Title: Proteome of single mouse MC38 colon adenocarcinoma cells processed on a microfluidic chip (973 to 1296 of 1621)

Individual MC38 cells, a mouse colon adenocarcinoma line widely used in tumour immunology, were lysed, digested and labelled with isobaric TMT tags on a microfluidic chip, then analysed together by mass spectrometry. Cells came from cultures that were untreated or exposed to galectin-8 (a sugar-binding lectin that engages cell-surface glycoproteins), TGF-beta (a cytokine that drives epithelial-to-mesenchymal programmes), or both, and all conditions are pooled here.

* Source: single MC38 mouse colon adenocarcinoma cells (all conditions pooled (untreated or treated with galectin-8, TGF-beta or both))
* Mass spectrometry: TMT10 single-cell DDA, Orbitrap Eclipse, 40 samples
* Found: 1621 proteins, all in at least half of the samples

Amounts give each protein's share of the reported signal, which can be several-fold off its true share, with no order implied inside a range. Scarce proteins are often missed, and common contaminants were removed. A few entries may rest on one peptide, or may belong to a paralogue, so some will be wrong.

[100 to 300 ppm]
* Acadvl Very long-chain specific acyl-CoA dehydrogenase, mitochondrial
* Acot9 Acyl-coenzyme A thioesterase 9, mitochondrial
* Acp1 Low molecular weight phosphotyrosine protein phosphatase
* Acsl4 Long-chain-fatty-acid--CoA ligase 4
* Actr3 Actin-related protein 3
* Adprh ADP-ribosylhydrolase ARH1
* Adsl Adenylosuccinate lyase
* Aip AH receptor-interacting protein
* Aldh18a1 Delta-1-pyrroline-5-carboxylate synthase
* Arl1 ADP-ribosylation factor-like protein 1
* Arpc1b Actin-related protein 2/3 complex subunit 1B
* Atxn10 Ataxin-10
* Bicd1 Protein bicaudal D homolog 1
* Btf3l4 Transcription factor BTF3 homolog 4
* C1qbp Complement component 1 Q subcomponent-binding protein, mitochondrial
* Cbx1 Chromobox protein homolog 1
* Ccar1 Cell division cycle and apoptosis regulator protein 1
* Ccar2 Cell cycle and apoptosis regulator protein 2
* Ccdc158 Coiled-coil domain-containing protein 158
* Cd63 CD63 antigen
* Cdk12 Cyclin-dependent kinase 12
* Cebpz CCAAT/enhancer-binding protein zeta
* Cfdp1 Craniofacial development protein 1
* Chaf1a Chromatin assembly factor 1 subunit A
* Clint1 Clathrin interactor 1
* Clns1a Methylosome subunit pICln
* Cope Coatomer subunit epsilon
* Cryz Quinone oxidoreductase
* Csnk2b Casein kinase II subunit beta
* Ctps1 CTP synthase 1
* Ctsz Cathepsin Z
* Ddost Dolichyl-diphosphooligosaccharide--protein glycosyltransferase 48 kDa subunit
* Ddx42 ATP-dependent RNA helicase DDX42
* Dkc1 H/ACA ribonucleoprotein complex subunit DKC1
* Dnajb11 DnaJ homolog subfamily B member 11
* Dnm2 Dynamin-2
* Drg2 Developmentally-regulated GTP-binding protein 2
* Dync1li2 Cytoplasmic dynein 1 light intermediate chain 2
* Edf1 Endothelial differentiation-related factor 1
* Eea1 Early endosome antigen 1
* Eefsec Selenocysteine-specific elongation factor
* Eif6 Eukaryotic translation initiation factor 6
* Ero1a ERO1-like protein alpha
* Esrp2 Epithelial splicing regulatory protein 2
* Faf1 FAS-associated factor 1
* Fkbp9 Peptidyl-prolyl cis-trans isomerase FKBP9
* Foxk1 Forkhead box protein K1
* Gar1 H/ACA ribonucleoprotein complex subunit 1
* Gls Glutaminase kidney isoform, mitochondrial
* Gsk3a Glycogen synthase kinase-3 alpha
* Hirip3 HIRA-interacting protein 3
* Hist2h2aa1 Histone H2A type 2-A
* Hnrnpdl Heterogeneous nuclear ribonucleoprotein D-like
* Hprt1 Hypoxanthine-guanine phosphoribosyltransferase
* Hspa14 Heat shock 70 kDa protein 14
* Hspb8 Heat shock protein beta-8
* Ide Insulin-degrading enzyme
* Ipo7 Importin-7
* Jpt1 Jupiter microtubule associated homolog 1
* Kif11 Kinesin-like protein KIF11
* Lsm8 U6 snRNA-associated Sm-like protein LSm8
* Luc7l Putative RNA-binding protein Luc7-like 1
* Lypla1 Acyl-protein thioesterase 1
* Manf Mesencephalic astrocyte-derived neurotrophic factor
* Map1lc3b Microtubule-associated protein 1 light chain 3 beta
* Map2k1 Dual specificity mitogen-activated protein kinase kinase 1
* Mtatp8 ATP synthase F(0) complex subunit 8
* Mvd Diphosphomevalonate decarboxylase
* Nemf Ribosome quality control complex subunit NEMF
* Nln Neurolysin, mitochondrial
* Nob1 RNA-binding protein NOB1
* Nop14 Nucleolar protein 14
* Pcmt1 Protein-L-isoaspartate(D-aspartate) O-methyltransferase
* Pdcd5 Programmed cell death protein 5
* Pdcl3 Phosducin-like protein 3
* Phf5a PHD finger-like domain-containing protein 5A
* Pitpnb Phosphatidylinositol transfer protein beta isoform
* Pitrm1 Presequence protease, mitochondrial
* Polr1b DNA-directed RNA polymerase I subunit RPA2
* Prps1 Ribose-phosphate pyrophosphokinase 1
* Prpsap2 Phosphoribosyl pyrophosphate synthase-associated protein 2
* Psme2 Proteasome activator complex subunit 2
* Ptpn23 Tyrosine-protein phosphatase non-receptor type 23
* Rheb GTP-binding protein Rheb
* Rif1 Telomere-associated protein RIF1
* Riok2 Serine/threonine-protein kinase RIO2
* Rwdd1 RWD domain-containing protein 1
* Samm50 Sorting and assembly machinery component 50 homolog
* Sar1a Small COPII coat GTPase SAR1A
* Scfd1 Sec1 family domain-containing protein 1
* Sdhb Succinate dehydrogenase [ubiquinone] iron-sulfur subunit, mitochondrial
* Sec63 Translocation protein SEC63 homolog
* Sf3a3 Splicing factor 3A subunit 3
* Sh3glb1 Endophilin-B1
* Slc38a2 Sodium-coupled neutral amino acid symporter 2
* Spag9 C-Jun-amino-terminal kinase-interacting protein 4
* Srp54 Signal recognition particle subunit SRP54
* Srp68 Signal recognition particle subunit SRP68
* Srrm1 Serine/arginine repetitive matrix protein 1
* Stat5a Signal transducer and activator of transcription 5A
* Stk24 Serine/threonine-protein kinase 24
* Strn Striatin
* Suclg2 Succinate--CoA ligase [GDP-forming] subunit beta, mitochondrial
* Tacc3 Transforming acidic coiled-coil-containing protein 3
* Tma7 Translation machinery-associated protein 7
* Tmem43 Transmembrane protein 43
* Tuba1b Tubulin alpha-1B chain
* Tuba8 Tubulin alpha-8 chain
* U2surp U2 snRNP-associated SURP motif-containing protein
* Ube2d3 Ubiquitin-conjugating enzyme E2 D3
* Ubxn7 UBX domain-containing protein 7
* Ufd1 Ubiquitin recognition factor in ER-associated degradation protein 1
* Uqcrc1 Cytochrome b-c1 complex subunit 1, mitochondrial
* Uqcrfs1 Cytochrome b-c1 complex subunit Rieske, mitochondrial
* Usp7 Ubiquitin carboxyl-terminal hydrolase 7
* Vma22 Vacuolar ATPase assembly protein VMA22
* Wbp11 WW domain-binding protein 11
* Wdr75 WD repeat-containing protein 75
* Zc3hav1 Zinc finger CCCH-type antiviral protein 1

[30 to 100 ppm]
* Abhd14b Putative protein-lysine deacylase ABHD14B
* Acadl Long-chain specific acyl-CoA dehydrogenase, mitochondrial
* Acadm Medium-chain specific acyl-CoA dehydrogenase, mitochondrial
* Actr1b Beta-centractin
* Agps Alkyldihydroxyacetonephosphate synthase, peroxisomal
* Ak2 Adenylate kinase 2, mitochondrial
* Anp32b Acidic leucine-rich nuclear phosphoprotein 32 family member B
* Ap2a2 AP-2 complex subunit alpha-2
* Apmap Adipocyte plasma membrane-associated protein
* Arf3 ADP-ribosylation factor 3
* Arf4 ADP-ribosylation factor 4
* Arhgef2 Rho guanine nucleotide exchange factor 2
* Arl3 ADP-ribosylation factor-like protein 3
* Bag2 BAG family molecular chaperone regulator 2
* Baiap2 BAR/IMD domain-containing adapter protein 2
* Bax Apoptosis regulator BAX
* Bin1 Myc box-dependent-interacting protein 1
* Bub1b Mitotic checkpoint serine/threonine-protein kinase BUB1 beta
* Carm1 Histone-arginine methyltransferase CARM1
* Ccdc47 PAT complex subunit CCDC47
* Cdca5 Sororin
* Cdv3 Protein CDV3
* Chmp2b Charged multivesicular body protein 2b
* Cops2 COP9 signalosome complex subunit 2
* Cops6 COP9 signalosome complex subunit 6
* Cox6b1 Cytochrome c oxidase subunit 6B1
* Cpne3 Copine-3
* Cpsf7 Cleavage and polyadenylation specificity factor subunit 7
* Cstf3 Cleavage stimulation factor subunit 3
* Ctbp2 C-terminal-binding protein 2
* Ctnnbl1 Beta-catenin-like protein 1
* Cul5 Cullin-5
* Cyb5b Cytochrome b5 type B
* Cyc1 Cytochrome c1, heme protein, mitochondrial
* Cyfip1 Cytoplasmic FMR1-interacting protein 1
* Ddx10 Probable ATP-dependent RNA helicase DDX10
* Ddx27 Probable ATP-dependent RNA helicase DDX27
* Ddx47 Probable ATP-dependent RNA helicase DDX47
* Dync1li1 Cytoplasmic dynein 1 light intermediate chain 1
* Eef1e1 Eukaryotic translation elongation factor 1 epsilon-1
* Eif1 Eukaryotic translation initiation factor 1
* Eif3e Eukaryotic translation initiation factor 3 subunit E
* Eif3f Eukaryotic translation initiation factor 3 subunit F
* Eif5a2 Eukaryotic translation initiation factor 5A-2
* Emb Embigin
* ENSEMBL:ENSBTAP00000007350 (Bos taurus) similar to Complement C4-A precursor
* ENSEMBL:ENSBTAP00000016046 (Bos taurus) similar to fibulin-1 C isoform 1
* ENSEMBL:ENSBTAP00000024462 (Bos taurus) 47 kDa protein
* Eps15l1 Epidermal growth factor receptor substrate 15-like 1
* Esyt1 Extended synaptotagmin-1
* Fam98b Protein FAM98B
* Fip1l1 Pre-mRNA 3'-end-processing factor FIP1
* Fis1 Mitochondrial fission 1 protein
* Fkbp10 Peptidyl-prolyl cis-trans isomerase FKBP10
* Fkbp8 Peptidyl-prolyl cis-trans isomerase FKBP8
* Fundc2 FUN14 domain-containing protein 2
* G3bp2 Ras GTPase-activating protein-binding protein 2
* Gabarapl2 Gamma-aminobutyric acid receptor-associated protein-like 2
* Galk1 Galactokinase
* Ganab Neutral alpha-glucosidase AB
* Gcat 2-amino-3-ketobutyrate coenzyme A ligase, mitochondrial
* Gemin5 Gem-associated protein 5
* Get3 ATPase GET3
* Gins1 DNA replication complex GINS protein PSF1
* Gnl2 Nucleolar GTP-binding protein 2
* Grb2 Growth factor receptor-bound protein 2
* Gtf2b Transcription initiation factor IIB
* Gtf2e1 General transcription factor IIE subunit 1
* Hadhb Trifunctional enzyme subunit beta, mitochondrial
* Hdac2 Histone deacetylase 2
* Heatr3 HEAT repeat-containing protein 3
* Hmces Abasic site processing protein HMCES
* Hypk Huntingtin-interacting protein K
* Idh3a Isocitrate dehydrogenase [NAD] subunit alpha, mitochondrial
* Idi1 Isopentenyl-diphosphate Delta-isomerase 1
* Ik Protein Red
* Impa1 Inositol monophosphatase 1
* Impdh1 Inosine-5'-monophosphate dehydrogenase 1
* Irf2bp2 Interferon regulatory factor 2-binding protein 2
* Itgb1 Integrin beta-1
* Kif2c Kinesin-like protein KIF2C
* Klc1 Kinesin light chain 1
* Klhdc4 Kelch domain-containing protein 4
* Kpna4 Importin subunit alpha-3
* Lactb2 Endoribonuclease LACTB2
* Lnpk Endoplasmic reticulum junction formation protein lunapark
* Lonp1 Lon protease homolog, mitochondrial
* Lrba Lipopolysaccharide-responsive and beige-like anchor protein
* Lta4h Leukotriene A-4 hydrolase
* Ltv1 Protein LTV1 homolog
* Macf1 Microtubule-actin cross-linking factor 1, isoforms 1/2/3/4
* Map2k3 Dual specificity mitogen-activated protein kinase kinase 3
* Mapk3 Mitogen-activated protein kinase 3
* Melk Maternal embryonic leucine zipper kinase
* Mrto4 mRNA turnover protein 4 homolog
* Myo1b Unconventional myosin-Ib
* Nap1l4 Nucleosome assembly protein 1-like 4
* Nat10 RNA cytidine acetyltransferase
* Naxe NAD(P)H-hydrate epimerase
* Ndufa2 NADH dehydrogenase [ubiquinone] 1 alpha subcomplex subunit 2
* Ndufaf2 NADH dehydrogenase [ubiquinone] 1 alpha subcomplex assembly factor 2
* Ndufv2 NADH dehydrogenase [ubiquinone] flavoprotein 2, mitochondrial
* Nedd4 E3 ubiquitin-protein ligase NEDD4
* Ngdn Neuroguidin
* Nherf1 Na(+)/H(+) exchange regulatory cofactor NHE-RF1
* Niban2 Protein Niban 2
* Nit2 Omega-amidase NIT2
* Nol11 Nucleolar protein 11
* Npc2 NPC intracellular cholesterol transporter 2
* Nsf Vesicle-fusing ATPase
* Nudcd1 NudC domain-containing protein 1
* Nudt5 ADP-sugar pyrophosphatase
* Nup188 Nucleoporin NUP188
* Nup54 Nuclear pore complex protein Nup54
* Nup62 Nuclear pore glycoprotein p62
* Ogdh 2-oxoglutarate dehydrogenase complex component E1
* Pc Pyruvate carboxylase, mitochondrial
* Pes1 Pescadillo homolog
* Pgp Glycerol-3-phosphate phosphatase
* Picalm Phosphatidylinositol-binding clathrin assembly protein
* Plod2 Procollagen-lysine,2-oxoglutarate 5-dioxygenase 2
* Plpbp Pyridoxal phosphate homeostasis protein
* Pmvk Phosphomevalonate kinase
* Ppme1 Protein phosphatase methylesterase 1
* Ppp1r12a Protein phosphatase 1 regulatory subunit 12A
* Ppp1r7 Protein phosphatase 1 regulatory subunit 7
* Ppp1r8 Nuclear inhibitor of protein phosphatase 1
* Ppp5c Serine/threonine-protein phosphatase 5
* Prpf6 Pre-mRNA-processing factor 6
* Prpsap1 Phosphoribosyl pyrophosphate synthase-associated protein 1
* Psmb2 Proteasome subunit beta type-2
* Psmf1 Proteasome inhibitor PI31 subunit
* Ptrh2 Peptidyl-tRNA hydrolase 2, mitochondrial
* Pum3 Pumilio homolog 3
* Purb Transcriptional regulator protein Pur-beta
* Pycr2 Pyrroline-5-carboxylate reductase 2
* Qars1 Glutamine--tRNA ligase
* Rab10 Ras-related protein Rab-10
* Rab2a Ras-related protein Rab-2A
* Rad21 Double-strand-break repair protein rad21 homolog
* Ralb Ras-related protein Ral-B
* Ranbp3 Ran-binding protein 3
* Raver1 Ribonucleoprotein PTB-binding 1
* Rbm25 RNA-binding protein 25
* Rcn1 Reticulocalbin-1
* Rcn2 Reticulocalbin-2
* Rhox5 Homeobox protein Rhox5
* Rnf213 E3 ubiquitin-protein ligase RNF213
* Rpa2 Replication protein A 32 kDa subunit
* Rpap3 RNA polymerase II-associated protein 3
* Rrm1 Ribonucleoside-diphosphate reductase large subunit
* Rrm2 Ribonucleoside-diphosphate reductase subunit M2
* RTRAF RNA transcription, translation and transport factor protein
* Scarb1 Scavenger receptor class B member 1
* Sephs1 Selenide, water dikinase 1
* Sfr1 Swi5-dependent recombination DNA repair protein 1 homolog
* Sfxn1 Sideroflexin-1
* Sh3kbp1 SH3 domain-containing kinase-binding protein 1
* Slc25a24 Mitochondrial adenyl nucleotide antiporter SLC25A24
* Smap Small acidic protein
* Smchd1 Structural maintenance of chromosomes flexible hinge domain-containing protein 1
* Smu1 WD40 repeat-containing protein SMU1
* Snrpd1 Small nuclear ribonucleoprotein Sm D1
* Snrpd2 Small nuclear ribonucleoprotein Sm D2
* Snrpe Small nuclear ribonucleoprotein E
* Snrpn Small nuclear ribonucleoprotein-associated protein N
* Snx4 Sorting nexin-4
* Snx5 Sorting nexin-5
* Snx9 Sorting nexin-9
* Son Protein SON
* Sri Sorcin
* Srpk1 SRSF protein kinase 1
* Ssr3 Translocon-associated protein subunit gamma
* Tbc1d8b TBC1 domain family member 8B
* Tbl3 Transducin beta-like protein 3
* Tial1 Nucleolysin TIAR
* Tk1 Thymidine kinase, cytosolic
* Tor1aip1 Torsin-1A-interacting protein 1
* Tor1aip2 Torsin-1A-interacting protein 2
* Tpd52 Tumor protein D52
* Tra2b Transformer-2 protein homolog beta
* Trim32 E3 ubiquitin-protein ligase TRIM32
* Trip13 Pachytene checkpoint protein 2 homolog
* Trmt112 Multifunctional methyltransferase subunit TRM112-like protein
* Tuba4a Tubulin alpha-4A chain
* Txn2 Thioredoxin, mitochondrial
* Uba6 Ubiquitin-like modifier-activating enzyme 6
* Ube2k Ubiquitin-conjugating enzyme E2 K
* Ubr4 E3 ubiquitin-protein ligase UBR4
* Ubtf Nucleolar transcription factor 1
* Ubxn1 UBX domain-containing protein 1
* Uchl5 Ubiquitin carboxyl-terminal hydrolase isozyme L5
* Uqcrb Cytochrome b-c1 complex subunit 7
* Usp15 Ubiquitin carboxyl-terminal hydrolase 15
* Usp19 Ubiquitin carboxyl-terminal hydrolase 19
* Usp39 Ubiquitin carboxyl-terminal hydrolase 39
* Utp18 U3 small nucleolar RNA-associated protein 18 homolog
* Utp20 Small subunit processome component 20 homolog
* Utp6 U3 small nucleolar RNA-associated protein 6 homolog
* Wasf2 Actin-binding protein WASF2
* Wdr43 WD repeat-containing protein 43
* Wdr46 WD repeat-containing protein 46
* Wnk1 Serine/threonine-protein kinase WNK1
* Zmpste24 CAAX prenyl protease 1 homolog
* Zyx Zyxin